LOC_Os03g49710 (30S ribosomal protein S13, putative, expressed), Oryza sativa [Q75IA5]

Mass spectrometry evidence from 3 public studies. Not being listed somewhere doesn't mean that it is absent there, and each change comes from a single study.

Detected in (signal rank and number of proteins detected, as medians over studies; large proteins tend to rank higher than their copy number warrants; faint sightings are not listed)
- leaf	no. 1000 of 4500 (2 studies, 770 to 1300)
- shoot (Oryza sativa with Rhizoctonia solani)	no. 1700 of 4300 (1 study)
- shoot	no. 1900 of 4300 (1 study)